Gallus gallus Cell cycle control protein 50A (TMEM30A) [Q5F362]

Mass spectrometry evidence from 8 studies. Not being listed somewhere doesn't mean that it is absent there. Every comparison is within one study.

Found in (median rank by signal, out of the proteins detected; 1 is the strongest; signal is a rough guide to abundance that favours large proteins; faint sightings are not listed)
  brain: rank 1600 of 6300 (1 study)
  liver: rank 1900 of 5300 (1 study)
  bursa of Fabricius (Gallus gallus with Reticuloendotheliosis virus): rank 2100 of 5600 (1 study)
  DT40 cells: rank 2400 of 6100 (1 study)
  DF-1 cells (Gallus gallus with Infectious bursal disease virus): rank 1900 of 2900 (1 study)
  chondrogenic micromass culture: rank 2800 of 5900 (1 study)
  DF-1 cells: rank 1900 of 2800 (1 study)
  midbrain: rank 4000 of 5800 (1 study)

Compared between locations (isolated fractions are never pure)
  migrasomes (collagen) vs cell body — Gallus gallus embryo cells — 2.3-fold higher (n=3)
  migrasomes (trypsin) vs cell body — Gallus gallus embryo cells — 2.2-fold higher (n=2)